**Protein PAT1 homolog 1 (Patl1) in Mus musculus**

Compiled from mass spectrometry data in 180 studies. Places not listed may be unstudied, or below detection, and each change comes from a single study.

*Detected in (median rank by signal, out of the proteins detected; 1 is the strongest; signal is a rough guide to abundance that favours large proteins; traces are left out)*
- blood myeloid cells	no. 1300 of 6000 (1 study)
- CGR8 cells	no. 1700 of 6000 (1 study)
- ML-1 cells	no. 1800 of 7000 (1 study)
- primary neurons	no. 2400 of 9200 (1 study)
- bEnd.3 cells	no. 2100 of 5300 (2 studies, 1400 to 2800)
- ileum	no. 2300 of 6100 (1 study)
- MutuDC cells	no. 2500 of 6400 (1 study)
- E0771 cells	no. 2400 of 6000 (1 study)
- Th17 cells	no. 2400 of 6000 (1 study)
- activated B cells	no. 2800 of 7800 (2 studies, 2600 to 3000)
- lymph node T cells	no. 2700 of 7000 (1 study)
- kidney tubules	no. 2600 of 6600 (1 study)
- B cells	no. 2800 of 7000 (2 studies, 2100 to 3500)
- spinal cord macrophages	no. 3100 of 8400 (1 study)
- IMG microglial cells	no. 3100 of 7700 (2 studies, 1400 to 4700)
- blood progenitor cells	no. 3200 of 8300 (1 study)
- pluripotent stem cells	no. 2900 of 7000 (1 study)
- NSC-34 cells	no. 2900 of 6300 (1 study)
- B16 cells	no. 2800 of 5600 (1 study)
- Ba/F3 cells	no. 2800 of 5300 (2 studies, 2500 to 3100)
- T cells	no. 3400 of 7400 (1 study)
- embryonic fibroblasts	no. 3300 of 6900 (12 studies, middle half 2700 to 3900)
- posterior presomitic mesoderm	no. 3400 of 7400 (1 study)
- lung fibroblasts	no. 3400 of 7100 (1 study)
- B16-F10 cells	no. 3400 of 7400 (1 study)
- N9 microglia	no. 3200 of 6300 (1 study)
- cytotoxic T cells	no. 3300 of 6600 (5 studies, 3000 to 3500)
- muscle-tendon junction	no. 2400 of 3400 (1 study)
- lung adenocarcinoma cells	no. 3000 of 5500 (1 study)
- preosteoclasts	no. 3100 of 5600 (1 study)
- embryonic stem cells	no. 3100 of 5700 (16 studies, middle half 3000 to 3300)
- cortical neurons	no. 3100 of 5500 (5 studies, 2900 to 3900)
- anterior presomitic mesoderm	no. 3600 of 7500 (1 study)
- pancreatic cancer cells	no. 3500 of 7100 (1 study)
- primary myoblasts	no. 3300 of 6000 (1 study)
- LM3 cells	no. 3200 of 5800 (1 study)
- BV-2 cells	no. 3300 of 6200 (3 studies, 2500 to 3900)
- natural killer cells	no. 2900 of 4600 (1 study)
- MIN6 cells	no. 3900 of 8300 (1 study)
- retina	no. 3800 of 7300 (1 study)
- muscle stem cells	no. 3600 of 6900 (1 study)
- Th2 cells	no. 3700 of 7200 (2 studies, 3200 to 4300)
- somites	no. 3800 of 7500 (1 study)
- CD8+ T cells	no. 3600 of 6800 (10 studies, middle half 3100 to 3800)
- liver sinusoidal endothelial cells	no. 3600 of 6500 (1 study)
- fibroblasts	no. 3600 of 6400 (2 studies, 2800 to 4400)
- cortical neurons (Mus musculus with West Nile virus)	no. 3100 of 4800 (1 study)
- naive CD4+ T cells	no. 3000 of 4500 (1 study)
- BMA3.1A7 cells	no. 3400 of 5500 (1 study)
- embryonic cerebral cortex	no. 3600 of 6200 (2 studies, 3200 to 3900)
- RAW264.7 cells	no. 3500 of 5700 (2 studies, 3400 to 3500)
- hepatoma cells	no. 4300 of 8600 (1 study)
- C2C12 cells	no. 3600 of 6100 (2 studies, 3300 to 3900)
- glomerulus	no. 3700 of 6300 (3 studies, 3400 to 5500)
- small cell lung cancer cells	no. 3500 of 5700 (1 study)
- immortalized bone marrow-derived macrophages	no. 3300 of 5100 (3 studies, 2400 to 3500)
- LLC cells	no. 3400 of 5500 (1 study)
- mIMCD3 cells	no. 3500 of 5400 (1 study)
- embryo	no. 3600 of 5700 (1 study)
- spermatogonia	no. 4000 of 7300 (1 study)
- Hepa 1-6 cells	no. 4200 of 7800 (1 study)
- spinal cord stem cell cultures	no. 4200 of 7700 (1 study)
- kidney	no. 4000 of 6800 (3 studies, 3700 to 5300)
- CD4+ T cells	no. 4100 of 7100 (5 studies, 2900 to 4500)
- head	no. 3700 of 5800 (1 study)
- immortalized macrophages	no. 3400 of 4900 (1 study)
- cerebral cortex	no. 4500 of 8600 (1 study)
- mini-oocytes	no. 3800 of 6000 (1 study)
- NIH-3T3 cells	no. 3900 of 6200 (4 studies, 2500 to 4100)
- glomeruli	no. 4800 of 9700 (1 study)
- proximal colon	no. 3800 of 5900 (1 study)
- mast cells	no. 4000 of 6600 (1 study)
- embryo head	no. 4300 of 7400 (1 study)
- γδT17 cells	no. 3900 of 6100 (1 study)
- cortical astrocytes	no. 4100 of 6500 (1 study)
- J774A.1 cells	no. 3900 of 5900 (1 study)
- bone marrow-derived macrophages	no. 4100 of 6400 (4 studies, 3900 to 4400)
- tenocytes	no. 4000 of 6200 (1 study)
- diaphragm	no. 4000 of 6100 (1 study)
- bone marrow	no. 4500 of 7600 (2 studies, 4300 to 4800)
- microglia	no. 4800 of 8500 (2 studies, 3700 to 5900)
- thymus	no. 4700 of 8000 (1 study)
- cerebellum	no. 4000 of 6000 (2 studies, 3700 to 4400)
- cultured microglia	no. 4400 of 7000 (1 study)
- spleen	no. 4600 of 7400 (4 studies, 3100 to 5100)
- peritoneal macrophages	no. 4400 of 6800 (1 study)
- cardiac outflow tract	no. 4200 of 6200 (1 study)
- podocytes	no. 4600 of 7400 (1 study)
- brain	no. 5400 of 9700 (2 studies, 5100 to 5700)
- Neuro-2a cells	no. 4700 of 7200 (2 studies, 4700 to 4800)
- ovary	no. 4900 of 7900 (1 study)
- testis	no. 5500 of 9600 (2 studies, 5000 to 6000)
- gonadal white adipocytes	no. 5000 of 7600 (1 study)
- liver	no. 5000 of 7400 (11 studies, middle half 4100 to 5200)
- colon epithelial cells	no. 5100 of 7700 (1 study)
- dorsal root ganglion	no. 5600 of 8800 (2 studies, 5000 to 6200)
- kidney glomerulus	no. 6100 of 8800 (1 study)
- lung	no. 6300 of 9100 (3 studies, 4700 to 6400)

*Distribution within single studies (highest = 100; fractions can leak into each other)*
- BV-2 cells 100, cultured microglia 39, microglia 15
- fractions of neural stem cells: cytosol 100, whole 80, nucleus 42

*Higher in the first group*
- LPS + IL-4 stimulation vs naive [primary B cells from mouse lymph nodes, activated in culture]: 3.6x (n=3)
- anti-IgM + anti-CD40 (40 h) vs naive [B cells purified from lymph nodes of adult C57BL/6 mice]: 1.6x (n=3)
- anti-IgM + anti-CD40 + IL-4 (40 h) vs naive [B cells purified from lymph nodes of adult C57BL/6 mice]: 1.6x (n=3)
- anti-IgM + IL-4 (40 h) vs naive [B cells purified from lymph nodes of adult C57BL/6 mice]: 1.6x (n=3)
- Beng50 vs untreated, wild-type cells [cultured mouse cells with wild-type ZNG1]: 1.8x (n=4)
- medium from Atg7 knockout adipocytes vs medium from wild type adipocytes, both on high-fat diet [medium conditioned for 24 h by gonadal white adipose tissue adipocytes from high-fat-diet-fed mice]: 1.8x (n=4)
- ethanol vs untreated, in wild-type cells [mouse kidney medullary (KM) cells]: 2.7x (n=3)
- tirapazamine-resistant subline (kept in 5 µM tirapazamine) vs parental line [mouse MH22a hepatoma cells]: 1.3x (n=3)
- early diplotene vs late pachytene spermatocytes [sorted male germ cells from mouse testis]: 3.3x (n=3)

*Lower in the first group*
- 96 h vs 0 h [mouse embryonic stem cell-derived gastruloids]: 1.7x (n=3)
- treated vs untreated [ileum of mice]: 11x (n=8)

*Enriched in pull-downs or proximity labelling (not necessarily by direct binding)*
- UV cross-linked vs non-cross-linked, R6/2 model [RNA-bound peptides from brain cells of 12-week-old wild-type and R6/2 Huntington's disease model mice]: quantified only in HD UV (n=5)
- BirA*-Roquin-1 pull-down vs BirA* alone [streptavidin pull-downs of BirA*-fusion proximity labeling in mouse embryonic fibroblasts (MEFs)]: 45x (n=4)
- FLAG-Eif4a2 isoform 1 pull-down vs empty FLAG vector [anti-FLAG pull-downs from Eif4a2-knockout mouse embryonic stem cells]: quantified only in Eif4a2 iso1 (n=3)
- poly(A:U) vs poly(U) [nucleic acid affinity pull-downs from lysates of mouse RAW 264.7 macrophages]: 2.1x (n=4)
- 5' triphosphate dsRNA vs 5' hydroxyl dsRNA [nucleic acid affinity pull-downs from lysates of mouse RAW 264.7 macrophages]: 6.6x (n=4)
- 5' cap0 dsRNA vs 5' hydroxyl dsRNA [nucleic acid affinity pull-downs from lysates of mouse RAW 264.7 macrophages]: 8.8x (n=4)
- TurboID-TTP pull-down vs TurboID alone, both after LPS for 4 h [streptavidin pull-downs of biotinylated proteins from mouse RAW264.7 macrophage cells expressing TurboID]: 2.6x (n=3)
- TurboID-TTP pull-down vs TurboID alone, both after epoxomicin for 4 h [streptavidin pull-downs of biotinylated proteins from mouse RAW264.7 macrophage cells expressing TurboID]: 2.4x (n=3)

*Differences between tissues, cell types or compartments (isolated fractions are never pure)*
- nucleus vs whole cell input [mouse neural stem cells]: 1.9x lower (n=4)
- nucleus vs cytosol [mouse neural stem cells]: 2.4x lower (n=4)

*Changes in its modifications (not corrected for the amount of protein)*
- S177 phosphorylation (Q3TC46): Ybx1 shRNA knockdown vs non-targeting shRNA [mouse Ba/F3 pro-B cells expressing JAK2 V617F]: 2.3x higher (n=4)
- S177 phosphorylation (Q3TC46): 72 h of epiblast-like cell induction vs untreated [mouse embryonic stem cells (E14TG2a) differentiated towards epiblast-like cells]: 2.3x lower (n=4)
- S177 phosphorylation (Q86TB9): 4OHT induction of cRAF-ErT2 (2 h) vs non-induced, both with DMSO [Erk1-knockout, Erk2-null mouse embryonic stem cells expressing analogue-sensitive Erk2 Q103A and inducible cRAF-ErT2]: 1.3x lower (n=3)
- S179 phosphorylation (Q3TC46): insulin (100 nM, 10 min) vs no insulin, in control cells [mouse 3T3-L1 adipocytes differentiated in culture]: 5.9x higher (n=6)
- S179 phosphorylation (Q3TC46): insulin (100 nM, 10 min) vs no insulin, in chronic insulin-treated cells [mouse 3T3-L1 adipocytes differentiated in culture]: 6.9x higher (n=4)
- S179 phosphorylation (Q3TC46): insulin (100 nM, 10 min) vs no insulin, in dexamethasone-treated cells [mouse 3T3-L1 adipocytes differentiated in culture]: 6.3x higher (n=4)
- S179 phosphorylation (Q3TC46): insulin (100 nM, 10 min) vs no insulin, in TNF-treated cells [mouse 3T3-L1 adipocytes differentiated in culture]: 8x higher (n=4); this study has 4 more such comparisons
- S179 phosphorylation (Q3TC46): HBSS starvation (1 h) vs fed DMEM, in ULK1-re-expressing cells [ULK1/ULK2 double knockout mouse embryonic fibroblasts]: 2x higher (n=5)
- S179 phosphorylation (Q3TC46): Fgfr2 lacking exon 18 overexpression vs GFP [mouse NMuMG mammary epithelial cells stably expressing the indicated construct]: quantified only in GFP control (n=4)
- S184 phosphorylation (Q3TC46): insulin (100 nM, 10 min) vs no insulin, in control cells [mouse 3T3-L1 adipocytes differentiated in culture]: 6.3x higher (n=6)
- S184 phosphorylation (Q3TC46): insulin (100 nM, 10 min) vs no insulin, in chronic insulin-treated cells [mouse 3T3-L1 adipocytes differentiated in culture]: 6.7x higher (n=4)
- S184 phosphorylation (Q3TC46): insulin (100 nM, 10 min) vs no insulin, in dexamethasone-treated cells [mouse 3T3-L1 adipocytes differentiated in culture]: 6.5x higher (n=4)
- S184 phosphorylation (Q3TC46): insulin (100 nM, 10 min) vs no insulin, in TNF-treated cells [mouse 3T3-L1 adipocytes differentiated in culture]: 7.4x higher (n=4); this study has 4 more such comparisons
- S184 phosphorylation (Q3TC46): JAK2 V617F vs wild-type JAK2, both untreated [mouse Ba/F3 pro-B cells expressing JAK2]: 1.6x higher (n=4)
- S184 phosphorylation (Q3TC46): ruxolitinib and EPO vs EPO alone, wild-type JAK2 [mouse Ba/F3 pro-B cells expressing JAK2]: 2x higher (n=4)
- S184 phosphorylation (Q3TC46): HBSS starvation (1 h) vs fed DMEM, in ULK1-re-expressing cells [ULK1/ULK2 double knockout mouse embryonic fibroblasts]: 5x lower (n=5)
- S184 phosphorylation (Q3TC46): ErbB2 knock-in with ERRα knockout vs wild type [hearts of 15-week-old male FVB mice]: quantified only in Wild type (n=5)
- T178 phosphorylation (Q3TC46): insulin (100 nM, 10 min) vs no insulin, in control cells [mouse 3T3-L1 adipocytes differentiated in culture]: 4.8x lower (n=6)
- T178 phosphorylation (Q3TC46): JAK2 V617F vs wild-type JAK2, both untreated [mouse Ba/F3 pro-B cells expressing JAK2]: 1.7x higher (n=4)
- T178 phosphorylation (Q3TC46): ruxolitinib and EPO vs EPO alone, wild-type JAK2 [mouse Ba/F3 pro-B cells expressing JAK2]: 2.7x higher (n=4)
- T194 phosphorylation (Q3TC46): HBSS starvation (1 h) vs fed DMEM, in ULK1-re-expressing cells [ULK1/ULK2 double knockout mouse embryonic fibroblasts]: 3.5x lower (n=5)
- T194 phosphorylation (Q3TC46): 32 °C vs 37 °C, both in 350 mOsm/l medium [quiescent primary lung fibroblasts from mice, grown to confluence in culture]: 1.9x lower (n=2)
- T194 phosphorylation (Q3TC46): day 3 vs day 1 after plating, Erk1 R84H [mouse NIH3T3 cell clones stably expressing human Erk1]: 2.2x lower (n=3)